Title: TG 18:2_33:2

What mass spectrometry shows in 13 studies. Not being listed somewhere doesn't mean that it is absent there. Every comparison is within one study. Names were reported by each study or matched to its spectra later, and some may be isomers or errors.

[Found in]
- blood plasma (Homo sapiens) | 4 studies
- blood serum (Bos taurus) | 1 study
- blood serum (Homo sapiens) | 1 study
- umbilical cord blood plasma (Homo sapiens) | 1 study
- MCF-7 cells (Homo sapiens) | 1 study
- T-47D cells (Homo sapiens) | 1 study
- A549 cells (Homo sapiens) | 1 study
- blood plasma (Mus musculus) | 1 study
- liver (Mus musculus) | 1 study
- liver (Rattus norvegicus) | 1 study

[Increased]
- long-chain triglyceride ketogenic diet vs control diet, in plasma of mice bearing A375 human melanoma xenografts: 2.2× (n=11)
- LCT-MCT ketogenic diet vs control diet, in plasma of mice bearing A375 human melanoma xenografts: 2.3× (n=10)
- long-chain triglyceride ketogenic diet vs control diet, in plasma of mice bearing WM3000 human melanoma xenografts: 2.7× (n=12)
- LCT-MCT ketogenic diet vs control diet, in plasma of mice bearing WM3000 human melanoma xenografts: 3× (n=12)
- TLR2 ligand (48 h) vs no ligand, both preloaded with acetylated LDL, in bone marrow-derived macrophages from male C57BL/6J mice: 2.4× (n=4)
- TLR3 ligand (48 h) vs no ligand, both preloaded with acetylated LDL, in bone marrow-derived macrophages from male C57BL/6J mice: 3.2× (n=4)
- TLR4 ligand (48 h) vs no ligand, both preloaded with acetylated LDL, in bone marrow-derived macrophages from male C57BL/6J mice: 8× (n=4)
- TLR7 ligand (48 h) vs no ligand, both preloaded with acetylated LDL, in bone marrow-derived macrophages from male C57BL/6J mice: 9.8× (n=4)
- TLR9 ligand (48 h) vs no ligand, both preloaded with acetylated LDL, in bone marrow-derived macrophages from male C57BL/6J mice: 2.8× (n=4)
- giredestrant plus palbociclib (7 days) vs DMSO, in human MCF-7 breast cancer cells: 1.6× (n=4)

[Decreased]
- chronic 10% CCl4 vs olive oil control, in liver of adult male mice: 2× (n=6)